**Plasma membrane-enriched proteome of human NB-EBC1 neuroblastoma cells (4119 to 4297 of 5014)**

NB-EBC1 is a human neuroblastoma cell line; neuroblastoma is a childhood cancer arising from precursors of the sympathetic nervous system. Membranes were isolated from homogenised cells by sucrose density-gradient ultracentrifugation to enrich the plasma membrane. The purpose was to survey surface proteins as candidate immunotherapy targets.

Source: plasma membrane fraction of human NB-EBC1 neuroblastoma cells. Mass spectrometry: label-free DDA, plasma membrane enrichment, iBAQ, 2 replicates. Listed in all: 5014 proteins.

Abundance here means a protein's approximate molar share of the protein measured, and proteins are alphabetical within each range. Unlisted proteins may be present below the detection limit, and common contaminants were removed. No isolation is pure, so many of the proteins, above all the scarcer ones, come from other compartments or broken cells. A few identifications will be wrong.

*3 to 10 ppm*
ADAM12 – Disintegrin and metalloproteinase domain-containing protein 12 [known location: cell membrane and secreted]
AGRN – Agrin [known location: secreted and extracellular space]
AKT3 – RAC-gamma serine/threonine-protein kinase [known location: nucleus and cytoplasm]
ALDH1B1 – Aldehyde dehydrogenase X, mitochondrial [known location: mitochondrion]
ALG13 – UDP-N-acetylglucosamine transferase subunit ALG13 [known location: endoplasmic reticulum]
ANO8 – Anoctamin-8 [known location: cell membrane]
AP4B1 – AP-4 complex subunit beta-1 [known location: Golgi]
AP4E1 – AP-4 complex subunit epsilon-1 [known location: Golgi]
ARHGAP4 – Rho GTPase-activating protein 4 [known location: cytoplasm]
ARMH3 – Armadillo-like helical domain-containing protein 3 [known location: Golgi and cytoplasm]
ATAT1 – Alpha-tubulin N-acetyltransferase 1 [known location: cytoplasm and membrane]
ATP9B – Probable phospholipid-transporting ATPase IIB [known location: Golgi]
AZI2 – 5-azacytidine-induced protein 2 [known location: cytoplasm]
BMS1 – Ribosome biogenesis protein BMS1 homolog [known location: nucleus and nucleolus]
BRAP – BRCA1-associated protein [known location: cytoplasm]
BTBD17 – BTB/POZ domain-containing protein 17 [known location: secreted]
CBL – E3 ubiquitin-protein ligase CBL [known location: cytoplasm and cell membrane]
CC2D2A – Coiled-coil and C2 domain-containing protein 2A [known location: cytoplasm and cytoskeleton]
CDC42EP3 – Cdc42 effector protein 3 [known location: endomembrane system and cytoplasm]
CELSR3 – Cadherin EGF LAG seven-pass G-type receptor 3 [known location: cell membrane]
CGN – Cingulin [known location: cell junction and tight junction]
CLDN10 – Claudin-10 [known location: cell junction and tight junction]
CLSTN1 – Calsyntenin-1 [known location: postsynaptic cell membrane and endoplasmic reticulum]
CNNM1 – Metal transporter CNNM1 [known location: cell membrane]
CPNE2 – Copine-2 [known location: cytoplasm and nucleus]
CSGALNACT2 – Chondroitin sulfate N-acetylgalactosaminyltransferase 2 [known location: Golgi]
CUL4B – Cullin-4B [known location: cytoplasm and nucleus]
DDX50 – ATP-dependent RNA helicase DDX50 [known location: nucleus and nucleolus]
DHDDS – Dehydrodolichyl diphosphate synthase complex subunit DHDDS [known location: endoplasmic reticulum]
DHX29 – ATP-dependent RNA helicase DHX29 [known location: cytoplasm]
DMD – Dystrophin [known location: cell membrane and sarcolemma]
DNAJC14 – DnaJ homolog subfamily C member 14 [known location: endoplasmic reticulum]
DNM3 – Dynamin-3 [known location: cytoplasm and cytoskeleton]
DPF2 – Zinc finger protein ubi-d4 [known location: nucleus and cytoplasm]
DTNB – Dystrobrevin beta [known location: cytoplasm and postsynaptic density]
DTX3L – E3 ubiquitin-protein ligase DTX3L [known location: cytoplasm and nucleus]
EFS – Embryonal Fyn-associated substrate
EOGT – EGF domain-specific O-linked N-acetylglucosamine transferase [known location: endoplasmic reticulum]
ERO1B – ERO1-like protein beta [known location: endoplasmic reticulum]
EXOSC9 – Exosome complex component RRP45 [known location: cytoplasm and nucleus]
FBXW11 – F-box/WD repeat-containing protein 11 [known location: cytoplasm and nucleus]
FER – Tyrosine-protein kinase Fer [known location: cytoplasm and cytoskeleton]
FHOD1 – FH1/FH2 domain-containing protein 1 [known location: cytoplasm and cytoskeleton]
GBF1 – Golgi-specific brefeldin A-resistance guanine nucleotide exchange factor 1 [known location: Golgi and endoplasmic reticulum]
GLS – Glutaminase kidney isoform, mitochondrial [known location: mitochondrion and cytoplasm]
GRK3 – G protein-coupled receptor kinase 3 [known location: postsynapse and presynapse]
GTF2F1 – General transcription factor IIF subunit 1 [known location: nucleus]
GYG1 – Glycogenin-1 [known location: cytoplasm and nucleus]
HOOK3 – Protein Hook homolog 3 [known location: cytoplasm and cytoskeleton]
HTATSF1 – 17S U2 SnRNP complex component HTATSF1 [known location: nucleus and chromosome]
IFNAR1 – Interferon alpha/beta receptor 1 [known location: cell membrane and late endosome]
IGSF21 – Immunoglobulin superfamily member 21 [known location: postsynaptic cell membrane]
IVNS1ABP – Influenza virus NS1A-binding protein [known location: cytoplasm and cytoskeleton]
KCNH2 – Voltage-gated inwardly rectifying potassium channel KCNH2 [known location: cell membrane]
KIF13B – Kinesin-like protein KIF13B [known location: cytoplasm and cytoskeleton]
KIF3A – Kinesin-like protein KIF3A [known location: cytoplasm and cytoskeleton]
KRIT1 – Krev interaction trapped protein 1 [known location: cytoplasm and cytoskeleton]
LIN28B – Protein lin-28 homolog B [known location: nucleus and nucleolus]
MBTPS2 – Membrane-bound transcription factor site-2 protease [known location: membrane and cytoplasm]
MEGF9 – Multiple epidermal growth factor-like domains protein 9 [known location: membrane]
MRPL3 – Large ribosomal subunit protein uL3m [known location: mitochondrion]
MRPS2 – Small ribosomal subunit protein uS2m [known location: mitochondrion]
MTA2 – Metastasis-associated protein MTA2 [known location: nucleus]
MTFR1L – Mitochondrial fission regulator 1-like [known location: mitochondrion]
MTMR14 – Phosphatidylinositol-3,5-bisphosphate 3-phosphatase MTMR14 [known location: cytoplasm]
MYCBP2 – E3 ubiquitin-protein ligase MYCBP2 [known location: nucleus and cell projection]
N4BP1 – NEDD4-binding protein 1 [known location: cytoplasm and cytosol]
NDC80 – Kinetochore protein NDC80 homolog [known location: nucleus and chromosome]
NME7 – Nucleoside diphosphate kinase homolog 7 [known location: cytoplasm and cytoskeleton]
NOC3L – Nucleolar complex protein 3 homolog [known location: nucleus and nucleolus]
NOLC1 – Nucleolar and coiled-body phosphoprotein 1 [known location: nucleus and nucleolus]
NPR1 – Atrial natriuretic peptide receptor 1 [known location: membrane]
NRROS – Transforming growth factor beta activator LRRC33 [known location: cell membrane and endoplasmic reticulum]
NUDT12 – NAD-capped RNA hydrolase NUDT12 [known location: cytoplasm and peroxisome]
NUP35 – Nucleoporin NUP35 [known location: nucleus and nuclear pore complex]
OSBPL6 – Oxysterol-binding protein-related protein 6 [known location: cytoplasm and cytosol]
PAF1 – RNA polymerase II-associated factor 1 homolog [known location: nucleus]
PAK1 – Serine/threonine-protein kinase PAK 1 [known location: cytoplasm and cell junction]
PBK – Lymphokine-activated killer T-cell-originated protein kinase
PBRM1 – Protein polybromo-1 [known location: nucleus]
PCCB – Propionyl-CoA carboxylase beta chain, mitochondrial [known location: mitochondrion]
PCID2 – PCI domain-containing protein 2 [known location: cytoplasm and nucleus]
PCSK2 – Neuroendocrine convertase 2 [known location: cytoplasmic vesicle and secretory vesicle]
PDLIM4 – PDZ and LIM domain protein 4 [known location: cytoplasm and cytoskeleton]
PEX1 – Peroxisomal ATPase PEX1 [known location: cytoplasm and cytosol]
POLD1 – DNA polymerase delta catalytic subunit [known location: nucleus]
POLR1B – DNA-directed RNA polymerase I subunit RPA2 [known location: nucleus and nucleolus]
POLR2B – DNA-directed RNA polymerase II subunit RPB2 [known location: nucleus]
POLR3E – DNA-directed RNA polymerase III subunit RPC5 [known location: nucleus]
POMT1 – Protein O-mannosyl-transferase 1 [known location: endoplasmic reticulum]
PPP1R10 – Serine/threonine-protein phosphatase 1 regulatory subunit 10 [known location: nucleus and chromosome]
PPP1R21 – Protein phosphatase 1 regulatory subunit 21 [known location: early endosome]
PPP1R2B/PPP1R2 – Protein phosphatase inhibitor 2 family member B
PREPL – Prolyl endopeptidase-like [known location: cytoplasm and cytosol]
PRKD1 – Serine/threonine-protein kinase D1 [known location: cytoplasm and cell membrane]
PTBP3 – Polypyrimidine tract-binding protein 3
PTCD3 – Small ribosomal subunit protein mS39 [known location: mitochondrion]
PTPRR – Receptor-type tyrosine-protein phosphatase R [known location: secreted and cell membrane]
QPCTL – Glutaminyl-peptide cyclotransferase-like protein [known location: Golgi]
RANBP10 – Ran-binding protein 10 [known location: cytoplasm and cytosol]
RFC1 – Replication factor C subunit 1 [known location: nucleus]
RFFL – E3 ubiquitin-protein ligase rififylin [known location: cytoplasm and cytosol]
RICTOR – Rapamycin-insensitive companion of mTOR [known location: cell membrane and endoplasmic reticulum]
RNF121 – E3 ubiquitin ligase RNF121 [known location: endoplasmic reticulum]
RNF31 – E3 ubiquitin-protein ligase RNF31 [known location: cytoplasm]
RNMT – mRNA cap guanine-N(7) methyltransferase [known location: nucleus]
RTKN – Rhotekin
SAMD4B – Protein Smaug homolog 2 [known location: cytoplasm and nucleus]
SCYL1 – N-terminal kinase-like protein [known location: cytoplasm and cytoskeleton]
SEC14L1 – SEC14-like protein 1 [known location: cytoplasm and Golgi]
SFT2D2 – Vesicle transport protein SFT2B [known location: membrane]
SHKBP1 – SH3KBP1-binding protein 1 [known location: lysosome]
SKIC2 – Superkiller complex protein 2 [known location: nucleus and cytoplasm]
SLC22A5 – Organic cation/carnitine transporter 2 [known location: cell membrane and apical cell membrane]
SLC25A51 – Mitochondrial nicotinamide adenine dinucleotide transporter SLC25A51 [known location: mitochondrion]
SLC36A4 – Neutral amino acid uniporter 4 [known location: lysosome]
SLC4A2 – Anion exchange protein 2 [known location: apical cell membrane and basolateral cell membrane]
SLC7A11 – Cystine/glutamate transporter [known location: cell membrane and cell projection]
SMARCD2 – SWI/SNF-related matrix-associated actin-dependent regulator of chromatin subfamily D member 2 [known location: nucleus]
SNX13 – Sorting nexin-13 [known location: early endosome membrane]
SNX19 – Sorting nexin-19 [known location: early endosome membrane and cytoplasmic vesicle membrane]
SPATS2L – SPATS2-like protein [known location: cytoplasm and nucleus]
SPG11 – Spatacsin [known location: cytoplasm and cytosol]
SRRT – Serrate RNA effector molecule homolog [known location: nucleus and nucleoplasm]
SUCLA2 – Succinate--CoA ligase [ADP-forming] subunit beta, mitochondrial [known location: mitochondrion]
TANC1 – Protein TANC1 [known location: postsynaptic density]
TCTN2 – Tectonic-2 [known location: membrane and cytoplasm]
TEX2 – Testis-expressed protein 2 [known location: endoplasmic reticulum and nucleus]
THBS1 – Thrombospondin-1 [known location: secreted and cell surface]
TRMT1 – tRNA (guanine(26)-N(2))-dimethyltransferase [known location: mitochondrion and nucleus]
TSEN34 – tRNA-splicing endonuclease subunit Sen34 [known location: nucleus and nucleolus]
TTC1 – Tetratricopeptide repeat protein 1
TTI2 – TELO2-interacting protein 2
TUBGCP3 – Gamma-tubulin complex component 3 [known location: cytoplasm and cytoskeleton]
U2SURP – U2 snRNP-associated SURP motif-containing protein [known location: nucleus]
UBE4B – Ubiquitin conjugation factor E4 B [known location: cytoplasm and nucleus]
UNC5A – Netrin receptor UNC5A [known location: cell membrane and membrane raft]
USP4 – Ubiquitin carboxyl-terminal hydrolase 4 [known location: cytoplasm and nucleus]
UTP18 – U3 small nucleolar RNA-associated protein 18 homolog [known location: nucleus and nucleolus]
WDR35 – WD repeat-containing protein 35 [known location: cytoplasm and cytoskeleton]
WDR81 – WD repeat-containing protein 81 [known location: early endosome membrane and late endosome membrane]
WRAP73 – WD repeat-containing protein WRAP73 [known location: cytoplasm and cytoskeleton]
XYLT1 – Xylosyltransferase 1 [known location: Golgi and secreted]
ZPR1 – Zinc finger protein ZPR1 [known location: nucleus and nucleolus]

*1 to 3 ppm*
ADGRG1 – Adhesion G-protein coupled receptor G1 [known location: cell membrane and secreted]
CHST11 – Carbohydrate sulfotransferase 11 [known location: Golgi]
CTBP2 – C-terminal-binding protein 2 [known location: nucleus and synapse]
DDR1 – Epithelial discoidin domain-containing receptor 1 [known location: cell membrane and secreted]
DDX20 – Probable ATP-dependent RNA helicase DDX20 [known location: cytoplasm and nucleus]
FANCI – Fanconi anemia group I protein [known location: nucleus and cytoplasm]
FNBP1L – Formin-binding protein 1-like [known location: cytoplasm and cytoskeleton]
FRMD6 – FERM domain-containing protein 6 [known location: cytoplasm and cell membrane]
FZD3 – Frizzled-3 [known location: membrane and cell membrane]
GABPA – GA-binding protein alpha chain [known location: nucleus]
GEMIN4 – Gem-associated protein 4 [known location: cytoplasm and nucleus]
GLCCI1 – Glucocorticoid-induced transcript 1 protein
GSDME – Gasdermin-E [known location: cell membrane and cytoplasm]
HDHD5 – Haloacid dehalogenase-like hydrolase domain-containing 5
HIBADH – 3-hydroxyisobutyrate dehydrogenase, mitochondrial [known location: mitochondrion]
KIF11 – Kinesin-like protein KIF11 [known location: cytoplasm and cytoskeleton]
NFASC – Neurofascin [known location: cell membrane and cell junction]
OCRL – Inositol polyphosphate 5-phosphatase OCRL [known location: cytoplasmic vesicle and phagosome membrane]
ORC5 – Origin recognition complex subunit 5 [known location: nucleus and chromosome]
PDZD8 – PDZ domain-containing protein 8 [known location: endoplasmic reticulum]
PES1 – Pescadillo homolog [known location: nucleus and nucleolus]
POM121 – Nuclear envelope pore membrane protein POM 121 [known location: nucleus and nuclear pore complex]
PRP4K – Serine/threonine-protein kinase PRP4 homolog [known location: nucleus and chromosome]
RACGAP1 – Rac GTPase-activating protein 1 [known location: nucleus and cytoplasm]
ROBO2 – Roundabout homolog 2 [known location: membrane]
RPAP3 – RNA polymerase II-associated protein 3
SBDS – Ribosome maturation protein SBDS [known location: cytoplasm and nucleus]
SEMA4D – Semaphorin-4D [known location: cell membrane]
SUCLG2 – Succinate--CoA ligase [GDP-forming] subunit beta, mitochondrial [known location: mitochondrion]
TAOK3 – Serine/threonine-protein kinase TAO3 [known location: cytoplasm and cell membrane]
TEK – Angiopoietin-1 receptor [known location: cell membrane and cell junction]
THOC6 – THO complex subunit 6 [known location: nucleus]
TYK2 – Non-receptor tyrosine-protein kinase TYK2
VPS37A – Vacuolar protein sorting-associated protein 37A [known location: late endosome membrane and nucleus]
ZFYVE1 – Zinc finger FYVE domain-containing protein 1 [known location: Golgi and endoplasmic reticulum]